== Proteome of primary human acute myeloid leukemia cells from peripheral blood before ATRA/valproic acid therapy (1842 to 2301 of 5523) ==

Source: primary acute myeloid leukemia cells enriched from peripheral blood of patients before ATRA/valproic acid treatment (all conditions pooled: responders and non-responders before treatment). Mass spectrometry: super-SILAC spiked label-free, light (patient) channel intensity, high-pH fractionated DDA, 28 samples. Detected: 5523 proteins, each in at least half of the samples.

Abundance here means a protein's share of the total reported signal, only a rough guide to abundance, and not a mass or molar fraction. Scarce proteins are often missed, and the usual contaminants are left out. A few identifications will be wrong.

KDM3B (Lysine-specific demethylase 3B): 46 ppm; SEC16A (Protein transport protein Sec16A): 46 ppm; RTF1 (RNA polymerase-associated protein RTF1 homolog): 46 ppm; PPP4R3A (Serine/threonine-protein phosphatase 4 regulatory subunit 3A): 46 ppm; WASHC2A (WASH complex subunit 2A): 46 ppm; ELF1 (ETS-related transcription factor Elf-1): 46 ppm; NOP9 (Nucleolar protein 9): 45 ppm; TET2 (Methylcytosine dioxygenase TET2): 45 ppm; SPCS3 (Signal peptidase complex subunit 3): 45 ppm; EPS15 (Epidermal growth factor receptor substrate 15): 45 ppm; MKI67 (Proliferation marker protein Ki-67): 45 ppm; PPIL1 (Peptidyl-prolyl cis-trans isomerase-like 1): 45 ppm; SELENOF (Selenoprotein F): 45 ppm; NMT1 (Glycylpeptide N-tetradecanoyltransferase 1): 45 ppm.
SDCBP (Syntenin-1): 45 ppm; NSDHL (Sterol-4-alpha-carboxylate 3-dehydrogenase, decarboxylating): 45 ppm; GOT1 (Aspartate aminotransferase, cytoplasmic): 45 ppm; AARS2 (Alanine--tRNA ligase, mitochondrial): 45 ppm; TMEM11 (Transmembrane protein 11, mitochondrial): 45 ppm; CD68 (Macrosialin): 45 ppm; TBCB (Tubulin-folding cofactor B): 45 ppm; UQCR10 (Cytochrome b-c1 complex subunit 9): 45 ppm; ATP5F1E/ATP5F1EP2 (ATP synthase F(1) complex subunit epsilon, mitochondrial): 45 ppm; AGA (N(4)-(beta-N-acetylglucosaminyl)-L-asparaginase): 45 ppm; CNP (2',3'-cyclic-nucleotide 3'-phosphodiesterase): 45 ppm; CMPK1 (UMP-CMP kinase): 45 ppm; MFN2 (Mitofusin-2): 45 ppm; CDS2 (Phosphatidate cytidylyltransferase 2): 45 ppm.
MPG (DNA-3-methyladenine glycosylase): 45 ppm; IGFBP2 (Insulin-like growth factor-binding protein 2): 45 ppm; PDIA5 (Protein disulfide-isomerase A5): 45 ppm; LARP7 (La-related protein 7): 44 ppm; BAG6 (Large proline-rich protein BAG6): 44 ppm; PLD3 (5'-3' exonuclease PLD3): 44 ppm; CAMK2G (Calcium/calmodulin-dependent protein kinase type II subunit gamma): 44 ppm; F13A1 (Coagulation factor XIII A chain): 44 ppm; RPS6KA1 (Ribosomal protein S6 kinase alpha-1): 44 ppm; POLD4 (DNA polymerase delta subunit 4): 44 ppm; BMS1 (Ribosome biogenesis protein BMS1 homolog): 44 ppm; ECI2 (Enoyl-CoA delta isomerase 2): 44 ppm; RPIA (Ribose-5-phosphate isomerase): 44 ppm; INTS1 (Integrator complex subunit 1): 44 ppm.
PITPNB (Phosphatidylinositol transfer protein beta isoform): 44 ppm; MAPRE2 (Microtubule-associated protein RP/EB family member 2): 44 ppm; RAB5B (Ras-related protein Rab-5B): 44 ppm; MANBA (Beta-mannosidase): 44 ppm; TNFAIP8L2 (Tumor necrosis factor alpha-induced protein 8-like protein 2): 44 ppm; BUD31 (Protein BUD31 homolog): 44 ppm; RAB9A (Ras-related protein Rab-9A): 44 ppm; CD36 (Platelet glycoprotein 4): 44 ppm; LIMS1 (LIM and senescent cell antigen-like-containing domain protein 1): 44 ppm; NUP37 (Nucleoporin Nup37): 44 ppm; CTR9 (RNA polymerase-associated protein CTR9 homolog): 44 ppm; WDR33 (pre-mRNA 3' end processing protein WDR33): 43 ppm; CUL4A (Cullin-4A): 43 ppm; MTX1 (Metaxin-1): 43 ppm.
CASP3 (Caspase-3): 43 ppm; EEF1E1 (Eukaryotic translation elongation factor 1 epsilon-1): 43 ppm; PYM1 (Partner of Y14 and mago): 43 ppm; ASH2L (Set1/Ash2 histone methyltransferase complex subunit ASH2): 43 ppm; TRMT112 (Multifunctional methyltransferase subunit TRM112-like protein): 43 ppm; REEP5 (Receptor expression-enhancing protein 5): 43 ppm; WRNIP1 (ATPase WRNIP1): 43 ppm; MTAP (S-methyl-5'-thioadenosine phosphorylase): 43 ppm; GMIP (GEM-interacting protein): 43 ppm; AP1S2 (AP-1 complex subunit sigma-2): 43 ppm; F11R (Junctional adhesion molecule A): 43 ppm; UCHL5 (Ubiquitin carboxyl-terminal hydrolase isozyme L5): 43 ppm; RNF40 (E3 ubiquitin-protein ligase BRE1B): 43 ppm; RNASEH2C (Ribonuclease H2 subunit C): 43 ppm.
XPO5 (Exportin-5): 43 ppm; SUGP2 (SURP and G-patch domain-containing protein 2): 42 ppm; AGTRAP (Type-1 angiotensin II receptor-associated protein): 42 ppm; PRRC1 (Protein PRRC1): 42 ppm; POSTN (Periostin): 42 ppm; CFD (Complement factor D): 42 ppm; FGR (Tyrosine-protein kinase Fgr): 42 ppm; ADNP (Activity-dependent neuroprotector homeobox protein): 42 ppm; HTRA2 (Serine protease HTRA2, mitochondrial): 42 ppm; COA3 (Cytochrome c oxidase assembly factor 3 homolog, mitochondrial): 42 ppm; MRPS35 (Small ribosomal subunit protein mS35): 42 ppm; RBM12B (RNA-binding protein 12B): 42 ppm; SREK1 (Splicing regulatory glutamine/lysine-rich protein 1): 42 ppm; UTP14A (U3 small nucleolar RNA-associated protein 14 homolog A): 42 ppm.
EIF2AK2 (Interferon-induced, double-stranded RNA-activated protein kinase): 42 ppm; PEX11B (Peroxisomal membrane protein 11B): 42 ppm; RABGAP1 (Rab GTPase-activating protein 1): 42 ppm; IWS1 (Protein IWS1 homolog): 42 ppm; ZC3H15 (Zinc finger CCCH domain-containing protein 15): 42 ppm; CHMP2A (Charged multivesicular body protein 2a): 42 ppm; ARMC10 (Armadillo repeat-containing protein 10): 41 ppm; COX7A2L (Cytochrome c oxidase subunit 7A2-like, mitochondrial): 41 ppm; GHITM (Growth hormone-inducible transmembrane protein): 41 ppm; STXBP3 (Syntaxin-binding protein 3): 41 ppm; MTA1 (Metastasis-associated protein MTA1): 41 ppm; MICOS10 (MICOS complex subunit MIC10): 41 ppm; RBBP5 (Retinoblastoma-binding protein 5): 41 ppm; CLPX (ATP-dependent clpX-like chaperone, mitochondrial): 41 ppm.
PLBD1 (Phospholipase B-like 1): 41 ppm; SCO1 (Protein SCO1 homolog, mitochondrial): 41 ppm; GLRX5 (Glutaredoxin-related protein 5, mitochondrial): 41 ppm; PDPR (Pyruvate dehydrogenase phosphatase regulatory subunit, mitochondrial): 41 ppm; FGA (Fibrinogen alpha chain): 41 ppm; POLR1G (DNA-directed RNA polymerase I subunit RPA34): 41 ppm; GTF3C4 (General transcription factor 3C polypeptide 4): 41 ppm; KIF2A (Kinesin-like protein KIF2A): 41 ppm; NARS2 (Asparaginyl-tRNA synthetase): 41 ppm; ITGAX (Integrin alpha-X): 41 ppm; FAM136A (Protein FAM136A): 41 ppm; TIMM9 (Mitochondrial import inner membrane translocase subunit Tim9): 41 ppm; MRTO4 (mRNA turnover protein 4 homolog): 41 ppm; MPV17 (Mitochondrial inner membrane protein Mpv17): 41 ppm.
VTA1 (Vacuolar protein sorting-associated protein VTA1 homolog): 41 ppm; CDK5RAP3 (CDK5 regulatory subunit-associated protein 3): 41 ppm; CPNE2 (Copine-2): 41 ppm; RFC1 (Replication factor C subunit 1): 40 ppm; NPLOC4 (Nuclear protein localization protein 4 homolog): 40 ppm; SEC23IP (SEC23-interacting protein): 40 ppm; TSR1 (Pre-rRNA-processing protein TSR1 homolog): 40 ppm; ZC3H11A (Zinc finger CCCH domain-containing protein 11A): 40 ppm; NDUFB4 (NADH dehydrogenase [ubiquinone] 1 beta subcomplex subunit 4): 40 ppm; TIMM8A (Mitochondrial import inner membrane translocase subunit Tim8 A): 40 ppm; CHCHD2/CHCHD2P9 (Coiled-coil-helix-coiled-coil-helix domain-containing protein 2): 40 ppm; VPS33A (Vacuolar protein sorting-associated protein 33A): 40 ppm; ADRM1 (Proteasomal ubiquitin receptor ADRM1): 40 ppm; FBXO30 (F-box only protein 30): 40 ppm.
BACC1 (BPTF-associated chromatin complex component 1): 40 ppm; LSM5 (U6 snRNA-associated Sm-like protein LSm5): 40 ppm; SELENBP1 (Methanethiol oxidase): 40 ppm; TUBB1 (Tubulin beta-1 chain): 40 ppm; PDXK (Pyridoxal kinase): 40 ppm; CNOT9 (CCR4-NOT transcription complex subunit 9): 40 ppm; SERPINB9 (Serpin B9): 40 ppm; CLTB (Clathrin light chain B): 40 ppm; THOC1 (THO complex subunit 1): 40 ppm; HEBP1 (Heme-binding protein 1): 40 ppm; PIK3R4 (Phosphoinositide 3-kinase regulatory subunit 4): 40 ppm; IMPA1 (Inositol monophosphatase 1): 40 ppm; HMGB3 (High mobility group protein B3): 40 ppm; SNX1 (Sorting nexin-1): 39 ppm.
PAPSS1 (Bifunctional 3'-phosphoadenosine 5'-phosphosulfate synthase 1): 39 ppm; CHMP4B (Charged multivesicular body protein 4b): 39 ppm; ABHD12 (Lysophosphatidylserine lipase ABHD12): 39 ppm; ARF6 (ADP-ribosylation factor 6): 39 ppm; TBL2 (Transducin beta-like protein 2): 39 ppm; ITGA4 (Integrin alpha-4): 39 ppm; PRKRA (Interferon-inducible double-stranded RNA-dependent protein kinase activator A): 39 ppm; SERPINB10 (Serpin B10): 39 ppm; PSMD10 (26S proteasome non-ATPase regulatory subunit 10): 39 ppm; GGCT (Gamma-glutamylcyclotransferase): 39 ppm; ARGLU1 (Arginine and glutamate-rich protein 1): 39 ppm; BLOC1S2 (Biogenesis of lysosome-related organelles complex 1 subunit 2): 39 ppm; TLR2 (Toll-like receptor 2): 39 ppm; NUDT19 (Acyl-coenzyme A diphosphatase NUDT19): 39 ppm.
WAPL (Wings apart-like protein homolog): 39 ppm; APOBEC3C (DNA dC->dU-editing enzyme APOBEC-3C): 39 ppm; DEF6 (Differentially expressed in FDCP 6 homolog): 39 ppm; RASGRP2 (RAS guanyl-releasing protein 2): 39 ppm; TOP2A (DNA topoisomerase 2-alpha): 39 ppm; ARF4 (ADP-ribosylation factor 4): 39 ppm; PRF1 (Perforin-1): 39 ppm; SCPEP1 (Retinoid-inducible serine carboxypeptidase): 39 ppm; IFI35 (Interferon-induced 35 kDa protein): 39 ppm; CLPB (Mitochondrial disaggregase): 39 ppm; IL3RA (Interleukin-3 receptor subunit alpha): 39 ppm; CD2BP2 (CD2 antigen cytoplasmic tail-binding protein 2): 39 ppm; APOM (Apolipoprotein M): 38 ppm; NDUFC2/NDUFC2-KCTD14 (NADH dehydrogenase [ubiquinone] 1 subunit C2): 38 ppm.
UBE2M (NEDD8-conjugating enzyme Ubc12): 38 ppm; PURA (Transcriptional activator protein Pur-alpha): 38 ppm; ACOT13 (Acyl-coenzyme A thioesterase 13): 38 ppm; BCKDHA (2-oxoisovalerate dehydrogenase subunit alpha, mitochondrial): 38 ppm; TPM2 (Tropomyosin beta chain): 38 ppm; HVCN1 (Voltage-gated hydrogen channel 1): 38 ppm; TAOK3 (Serine/threonine-protein kinase TAO3): 38 ppm; PCCA (Propionyl-CoA carboxylase alpha chain, mitochondrial): 38 ppm; DCK (Deoxycytidine kinase): 38 ppm; FN1 (Fibronectin): 38 ppm; RMDN1 (Regulator of microtubule dynamics protein 1): 38 ppm; BRI3BP (BRI3-binding protein): 38 ppm; CYB5A (Cytochrome b5): 38 ppm; MRPS2 (Small ribosomal subunit protein uS2m): 38 ppm.
NOC4L (Nucleolar complex protein 4 homolog): 38 ppm; METAP2 (Methionine aminopeptidase 2): 38 ppm; SEC61G (Protein transport protein Sec61 subunit gamma): 38 ppm; SMAP (Small acidic protein): 38 ppm; TNPO3 (Transportin-3): 38 ppm; RRP1 (Ribosomal RNA processing protein 1 homolog A): 38 ppm; MAVS (Mitochondrial antiviral-signaling protein): 38 ppm; PFDN2 (Prefoldin subunit 2): 38 ppm; ARPC5L (Actin-related protein 2/3 complex subunit 5-like protein): 38 ppm; POLDIP2 (Polymerase delta-interacting protein 2): 38 ppm; RBM28 (RNA-binding protein 28): 38 ppm; UBE2K (Ubiquitin-conjugating enzyme E2 K): 38 ppm; EBNA1BP2 (Probable rRNA-processing protein EBP2): 37 ppm; RFC4 (Replication factor C subunit 4): 37 ppm.
PDCD5 (Programmed cell death protein 5): 37 ppm; VPS35L (VPS35 endosomal protein-sorting factor-like): 37 ppm; NOL9 (Polynucleotide 5'-hydroxyl-kinase NOL9): 37 ppm; LSM7 (U6 snRNA-associated Sm-like protein LSm7): 37 ppm; NDUFA11 (NADH dehydrogenase [ubiquinone] 1 alpha subcomplex subunit 11): 37 ppm; YY1 (Transcriptional repressor protein YY1): 37 ppm; XPOT (Exportin-T): 37 ppm; LRRC40 (Leucine-rich repeat-containing protein 40): 37 ppm; SLC25A22 (Mitochondrial glutamate carrier 1): 37 ppm; YARS2 (Tyrosine--tRNA ligase, mitochondrial): 37 ppm; THUMPD1 (THUMP domain-containing protein 1): 37 ppm; CDK12 (Cyclin-dependent kinase 12): 37 ppm; NBAS (NBAS subunit of NRZ tethering complex): 37 ppm; ARF5 (ADP-ribosylation factor 5): 37 ppm.
NDUFS7 (NADH dehydrogenase [ubiquinone] iron-sulfur protein 7, mitochondrial): 37 ppm; CRIP1 (Cysteine-rich protein 1): 37 ppm; MAPKAPK3 (MAP kinase-activated protein kinase 3): 37 ppm; TIAL1 (Nucleolysin TIAR): 37 ppm; MCMBP (Mini-chromosome maintenance complex-binding protein): 37 ppm; PHIP (PH-interacting protein): 37 ppm; ALDH1L1 (Cytosolic 10-formyltetrahydrofolate dehydrogenase): 37 ppm; ELOVL1 (Very long chain fatty acid elongase 1): 37 ppm; PTPN11 (Tyrosine-protein phosphatase non-receptor type 11): 37 ppm; PRPSAP2 (Phosphoribosyl pyrophosphate synthase-associated protein 2): 37 ppm; BCKDHB (2-oxoisovalerate dehydrogenase subunit beta, mitochondrial): 37 ppm; UBA7 (Ubiquitin-like modifier-activating enzyme 7): 37 ppm; AGPAT5 (1-acyl-sn-glycerol-3-phosphate acyltransferase epsilon): 36 ppm; SMPD4 (Sphingomyelin phosphodiesterase 4): 36 ppm.
RNASEH2B (Ribonuclease H2 subunit B): 36 ppm; GRWD1 (Glutamate-rich WD repeat-containing protein 1): 36 ppm; PDP1 ([Pyruvate dehydrogenase [acetyl-transferring]]-phosphatase 1, mitochondrial): 36 ppm; FDFT1 (Squalene synthase): 36 ppm; PNKP (Bifunctional polynucleotide phosphatase/kinase): 36 ppm; PI4KA (Phosphatidylinositol 4-kinase alpha): 36 ppm; PNPLA6 (Patatin-like phospholipase domain-containing protein 6): 36 ppm; SCARB2 (Lysosome membrane protein 2): 36 ppm; MYOF (Myoferlin): 36 ppm; WTAP (Pre-mRNA-splicing regulator WTAP): 36 ppm; NIBAN1 (Protein Niban 1): 36 ppm; THOC3 (THO complex subunit 3): 36 ppm; VAT1L (Synaptic vesicle membrane protein VAT-1 homolog-like): 36 ppm; IKZF1 (DNA-binding protein Ikaros): 36 ppm.
MTHFD1L (Monofunctional C1-tetrahydrofolate synthase, mitochondrial): 36 ppm; HMBS (Porphobilinogen deaminase): 36 ppm; S100P (Protein S100-P): 36 ppm; TMEM256 (Transmembrane protein 256): 36 ppm; LEMD3 (Inner nuclear membrane protein Man1): 36 ppm; GLA (Alpha-galactosidase A): 36 ppm; DYNC1LI1 (Cytoplasmic dynein 1 light intermediate chain 1): 36 ppm; GLRX3 (Glutaredoxin-3): 36 ppm; SDF2L1 (Stromal cell-derived factor 2-like protein 1): 36 ppm; SH3KBP1 (SH3 domain-containing kinase-binding protein 1): 36 ppm; TRMT1L (tRNA (guanine(27)-N(2))-dimethyltransferase): 36 ppm; EXOSC2 (Exosome complex component RRP4): 36 ppm; DHX38 (Pre-mRNA-splicing factor ATP-dependent RNA helicase PRP16): 35 ppm; TIA1 (Cytotoxic granule associated RNA binding protein TIA1): 35 ppm.
ADD3 (Gamma-adducin): 35 ppm; MAP1S (Microtubule-associated protein 1S): 35 ppm; ACSF2 (Medium-chain acyl-CoA ligase ACSF2, mitochondrial): 35 ppm; SCAMP3 (Secretory carrier-associated membrane protein 3): 35 ppm; PTRH2 (Peptidyl-tRNA hydrolase 2, mitochondrial): 35 ppm; QDPR (Dihydropteridine reductase): 35 ppm; IST1 (IST1 homolog): 35 ppm; GFUS (GDP-L-fucose synthase): 35 ppm; DDX19A (ATP-dependent RNA helicase DDX19A): 35 ppm; NIFK (MKI67 FHA domain-interacting nucleolar phosphoprotein): 35 ppm; AKAP9 (A-kinase anchor protein 9): 35 ppm; GID8 (Glucose-induced degradation protein 8 homolog): 35 ppm; GNPDA1 (Glucosamine-6-phosphate deaminase 1): 35 ppm; HLA-C (HLA class I histocompatibility antigen, C alpha chain): 35 ppm.
PARVG (Gamma-parvin): 35 ppm; MRPL46 (Large ribosomal subunit protein mL46): 35 ppm; NELFB (Negative elongation factor B): 35 ppm; RPRD2 (Regulation of nuclear pre-mRNA domain-containing protein 2): 35 ppm; UTP18 (U3 small nucleolar RNA-associated protein 18 homolog): 35 ppm; SRGN (Serglycin): 35 ppm; FCHO2 (F-BAR domain only protein 2): 35 ppm; NBN (Nibrin): 35 ppm; ATP11B (Phospholipid-transporting ATPase IF): 34 ppm; YBX3 (Y-box-binding protein 3): 34 ppm; RNF20 (E3 ubiquitin-protein ligase BRE1A): 34 ppm; POLR2G (DNA-directed RNA polymerase II subunit RPB7): 34 ppm; POFUT1 (GDP-fucose protein O-fucosyltransferase 1): 34 ppm; CD9 (CD9 antigen): 34 ppm.
ELAC2 (Zinc phosphodiesterase ELAC protein 2): 34 ppm; ALDH3B1 (Aldehyde dehydrogenase family 3 member B1): 34 ppm; EXOSC6 (Exosome complex component MTR3): 34 ppm; MMP8 (Neutrophil collagenase): 34 ppm; TRIR (Telomerase RNA component interacting RNase): 34 ppm; CDC40 (Pre-mRNA-processing factor 17): 34 ppm; RCN2 (Reticulocalbin-2): 34 ppm; MRPS27 (Small ribosomal subunit protein mS27): 34 ppm; PPIG (Peptidyl-prolyl cis-trans isomerase G): 34 ppm; ATP6V0A1 (V-type proton ATPase 116 kDa subunit a 1): 34 ppm; CHORDC1 (Cysteine and histidine-rich domain-containing protein 1): 34 ppm; AGGF1 (Angiogenic factor with G patch and FHA domains 1): 34 ppm; LYPLA2 (Acyl-protein thioesterase 2): 34 ppm; RBM27 (RNA-binding protein 27): 34 ppm.
CDK6 (Cyclin-dependent kinase 6): 34 ppm; TMA16 (Translation machinery-associated protein 16): 34 ppm; CCS (Copper chaperone for superoxide dismutase): 34 ppm; MYCBP (c-Myc-binding protein): 34 ppm; POLD2 (DNA polymerase delta subunit 2): 34 ppm; ATXN2L (Ataxin-2-like protein): 34 ppm; NAA10 (N-alpha-acetyltransferase 10): 34 ppm; DDX41 (Probable ATP-dependent RNA helicase DDX41): 34 ppm; WDFY1 (WD repeat and FYVE domain-containing protein 1): 34 ppm; IAH1 (Isoamyl acetate-hydrolyzing esterase 1 homolog): 34 ppm; ARL1 (ADP-ribosylation factor-like protein 1): 34 ppm; SLC35A4 (SLC35A4 upstream open reading frame protein): 34 ppm; RAC1 (Ras-related C3 botulinum toxin substrate 1): 34 ppm; RALBP1 (RalA-binding protein 1): 34 ppm.
PHPT1 (14 kDa phosphohistidine phosphatase): 33 ppm; LRBA (Lipopolysaccharide-responsive and beige-like anchor protein): 33 ppm; RPL37 (Large ribosomal subunit protein eL37): 33 ppm; RCOR1 (REST corepressor 1): 33 ppm; SUMF2 (Inactive C-alpha-formylglycine-generating enzyme 2): 33 ppm; GYG1 (Glycogenin-1): 33 ppm; GEMIN5 (Gem-associated protein 5): 33 ppm; LEMD2 (LEM domain-containing protein 2): 33 ppm; KIF15 (Kinesin-like protein KIF15): 33 ppm; BCCIP (BRCA2 and CDKN1A-interacting protein): 33 ppm; C3 (Complement C3): 33 ppm; SCAMP1 (Secretory carrier-associated membrane protein 1): 33 ppm; BCS1L (Mitochondrial chaperone BCS1): 33 ppm; CHAMP1 (Chromosome alignment-maintaining phosphoprotein 1): 33 ppm.
SLC44A1 (Choline transporter-like protein 1): 33 ppm; BLVRA (Biliverdin reductase A): 33 ppm; HIP1 (Huntingtin-interacting protein 1): 33 ppm; MRPS7 (Small ribosomal subunit protein uS7m): 33 ppm; NDUFA7 (NADH dehydrogenase [ubiquinone] 1 alpha subcomplex subunit 7): 33 ppm; IMPDH1 (Inosine-5'-monophosphate dehydrogenase 1): 33 ppm; ARID2 (AT-rich interactive domain-containing protein 2): 33 ppm; CSRP1 (Cysteine and glycine-rich protein 1): 33 ppm; PDAP1 (28 kDa heat- and acid-stable phosphoprotein): 33 ppm; AP2S1 (AP-2 complex subunit sigma): 33 ppm; NDUFB7 (NADH dehydrogenase [ubiquinone] 1 beta subcomplex subunit 7): 33 ppm; COPS6 (COP9 signalosome complex subunit 6): 33 ppm; RIF1 (Telomere-associated protein RIF1): 33 ppm; GTF2F2 (General transcription factor IIF subunit 2): 33 ppm.
MAD1L1 (Mitotic spindle assembly checkpoint protein MAD1): 33 ppm; DNAJA3 (DnaJ homolog subfamily A member 3, mitochondrial): 32 ppm; UCHL3 (Ubiquitin carboxyl-terminal hydrolase isozyme L3): 32 ppm; CCDC12 (Coiled-coil domain-containing protein 12): 32 ppm; GOLGA2 (Golgin subfamily A member 2): 32 ppm; IDUA (Alpha-L-iduronidase): 32 ppm; OSBP (Oxysterol-binding protein 1): 32 ppm; MYO9B (Unconventional myosin-IXb): 32 ppm; PSMF1 (Proteasome inhibitor PI31 subunit): 32 ppm; PPP1R10 (Serine/threonine-protein phosphatase 1 regulatory subunit 10): 32 ppm; TOMM6 (Mitochondrial import receptor subunit TOM6 homolog): 32 ppm; NT5C2 (Cytosolic purine 5'-nucleotidase): 32 ppm; PRPF38A (Pre-mRNA-splicing factor 38A): 32 ppm; IPO4 (Importin-4): 32 ppm.
SMNDC1 (Survival of motor neuron-related-splicing factor 30): 32 ppm; RDH14 (Retinol dehydrogenase 14): 32 ppm; FLI1 (Friend leukemia integration 1 transcription factor): 32 ppm; COPS7B (COP9 signalosome complex subunit 7b): 32 ppm; POP1 (Ribonucleases P/MRP protein subunit POP1): 32 ppm; MRPS31 (Small ribosomal subunit protein mS31): 32 ppm; DDAH2 (Putative hydrolase DDAH2): 32 ppm; CHD1 (Chromodomain-helicase-DNA-binding protein 1): 32 ppm; DBT (Lipoamide acyltransferase component of branched-chain alpha-keto acid dehydrogenase complex, mitochondrial): 32 ppm; MRPL13 (Large ribosomal subunit protein uL13m): 32 ppm; ENOPH1 (Enolase-phosphatase E1): 32 ppm; ABHD11 (sn-1-specific diacylglycerol lipase ABHD11): 32 ppm; SMS (Spermine synthase): 32 ppm; FKBP2 (Peptidyl-prolyl cis-trans isomerase FKBP2): 32 ppm.
TRMT6 (tRNA (adenine(58)-N(1))-methyltransferase non-catalytic subunit TRM6): 32 ppm; UTRN (Utrophin): 32 ppm; NBEAL2 (Neurobeachin-like protein 2): 32 ppm; CCDC124 (Coiled-coil domain-containing protein 124): 32 ppm; AIF1 (Allograft inflammatory factor 1): 32 ppm; EXOSC5 (Exosome complex component RRP46): 32 ppm; BOD1L1 (Biorientation of chromosomes in cell division protein 1-like 1): 32 ppm; MYL1 (Myosin light chain 1/3, skeletal muscle isoform): 32 ppm; SNX27 (Sorting nexin-27): 32 ppm; SATB1 (DNA-binding protein SATB1): 32 ppm; INTS2 (Integrator complex subunit 2): 32 ppm; RNMT (mRNA cap guanine-N(7) methyltransferase): 32 ppm; ANKFY1 (Rabankyrin-5): 31 ppm; CAB39 (Calcium-binding protein 39): 31 ppm.
NDUFB1 (NADH dehydrogenase [ubiquinone] 1 beta subcomplex subunit 1): 31 ppm; PCM1 (Pericentriolar material 1 protein): 31 ppm; CIAO1 (Probable cytosolic iron-sulfur protein assembly protein CIAO1): 31 ppm; THEMIS2 (Protein THEMIS2): 31 ppm; MMUT (Methylmalonyl-CoA mutase, mitochondrial): 31 ppm; ITPA (Inosine triphosphate pyrophosphatase): 31 ppm; BOLA2 (BolA-like protein 2): 31 ppm; CR1 (Complement receptor type 1): 31 ppm; C9orf78 (Splicing factor C9orf78): 31 ppm; NOL10 (Nucleolar protein 10): 31 ppm; CCDC51 (Mitochondrial potassium channel): 31 ppm; MRPL39 (Large ribosomal subunit protein mL39): 31 ppm; RAB11FIP1 (Rab11 family-interacting protein 1): 31 ppm; CRKL (Crk-like protein): 31 ppm.
KPNA2 (Importin subunit alpha-1): 31 ppm; HIGD2A (HIG1 domain family member 2A, mitochondrial): 31 ppm; TDRKH (Tudor and KH domain-containing protein): 31 ppm; INTS4 (Integrator complex subunit 4): 31 ppm; DNAJB1 (DnaJ homolog subfamily B member 1): 31 ppm; SIPA1 (Signal-induced proliferation-associated protein 1): 31 ppm; HPCAL1 (Hippocalcin-like protein 1): 31 ppm; RUNX1 (Runt-related transcription factor 1): 31 ppm; CCDC93 (Coiled-coil domain-containing protein 93): 31 ppm; PPP4R2 (Serine/threonine-protein phosphatase 4 regulatory subunit 2): 31 ppm; DHODH (Dihydroorotate dehydrogenase (quinone), mitochondrial): 31 ppm; CLNS1A (Methylosome subunit pICln): 31 ppm; EIF2AK4 (eIF-2-alpha kinase GCN2): 31 ppm; SUPV3L1 (ATP-dependent RNA helicase SUPV3L1, mitochondrial): 31 ppm.
RING1 (E3 ubiquitin-protein ligase RING1): 31 ppm; P3H1 (Prolyl 3-hydroxylase 1): 31 ppm; APOOL (MICOS complex subunit MIC27): 31 ppm; TES (Testin): 31 ppm; MS4A3 (Membrane-spanning 4-domains subfamily A member 3): 31 ppm; MPP1 (55 kDa erythrocyte membrane protein): 31 ppm; SGTA (Small glutamine-rich tetratricopeptide repeat-containing protein alpha): 30 ppm; GAPVD1 (GTPase-activating protein and VPS9 domain-containing protein 1): 30 ppm; DENR (Density-regulated protein): 30 ppm; CNOT2 (CCR4-NOT transcription complex subunit 2): 30 ppm; PLCB2 (1-phosphatidylinositol 4,5-bisphosphate phosphodiesterase beta-2): 30 ppm; MRPL37 (Large ribosomal subunit protein mL37): 30 ppm; CEBPZ (CCAAT/enhancer-binding protein zeta): 30 ppm; KRR1 (KRR1 small subunit processome component homolog): 30 ppm.
ABCB7 (Iron-sulfur clusters transporter ABCB7, mitochondrial): 30 ppm; COMMD8 (COMM domain-containing protein 8): 30 ppm; MRPS34 (Small ribosomal subunit protein mS34): 30 ppm; MIA3 (Transport and Golgi organization protein 1 homolog): 30 ppm; AHCYL1 (S-adenosylhomocysteine hydrolase-like protein 1): 30 ppm; RNASE6 (Ribonuclease K6): 30 ppm; GIGYF2 (GRB10-interacting GYF protein 2): 30 ppm; BRCC3 (Lys-63-specific deubiquitinase BRCC36): 30 ppm; UTP4 (U3 small nucleolar RNA-associated protein 4 homolog): 30 ppm; POLR2D (DNA-directed RNA polymerase II subunit RPB4): 30 ppm; FRG1 (Protein FRG1): 30 ppm; SERPINB8 (Serpin B8): 30 ppm; ABCA2 (ATP-binding cassette sub-family A member 2): 30 ppm; NDUFAF2 (NADH dehydrogenase [ubiquinone] 1 alpha subcomplex assembly factor 2): 30 ppm.
DHX30 (ATP-dependent RNA helicase DHX30): 30 ppm; UFC1 (Ubiquitin-fold modifier-conjugating enzyme 1): 30 ppm; RTCA (RNA 3'-terminal phosphate cyclase): 30 ppm; NDUFB5 (NADH dehydrogenase [ubiquinone] 1 beta subcomplex subunit 5, mitochondrial): 30 ppm; PYCR2 (Pyrroline-5-carboxylate reductase 2): 30 ppm; PLXNB2 (Plexin-B2): 30 ppm; NPM3 (Nucleoplasmin-3): 30 ppm; MBD3 (Methyl-CpG-binding domain protein 3): 30 ppm; TUBGCP3 (Gamma-tubulin complex component 3): 30 ppm; ZMYND8 (MYND-type zinc finger-containing chromatin reader ZMYND8): 30 ppm; WDR91 (WD repeat-containing protein 91): 30 ppm; FBP1 (Fructose-1,6-bisphosphatase 1): 30 ppm; VBP1 (Prefoldin subunit 3): 29 ppm; ASCC3 (Activating signal cointegrator 1 complex subunit 3): 29 ppm.
IL16 (Pro-interleukin-16): 29 ppm; ATP6V1C1 (V-type proton ATPase subunit C 1): 29 ppm; TMEM214 (Transmembrane protein 214): 29 ppm; CLPTM1 (Putative lipid scramblase CLPTM1): 29 ppm; GALNS (N-acetylgalactosamine-6-sulfatase): 29 ppm; DYNLRB1/DYNLRB2 (Dynein light chain roadblock-type 1): 29 ppm; MEIS1/MEIS2 (Homeobox protein Meis1): 29 ppm; VAC14 (Protein VAC14 homolog): 29 ppm; MFF (Mitochondrial fission factor): 29 ppm; LSM6 (U6 snRNA-associated Sm-like protein LSm6): 29 ppm; ZW10 (Centromere/kinetochore protein zw10 homolog): 29 ppm; MPEG1 (Macrophage-expressed gene 1 protein): 29 ppm.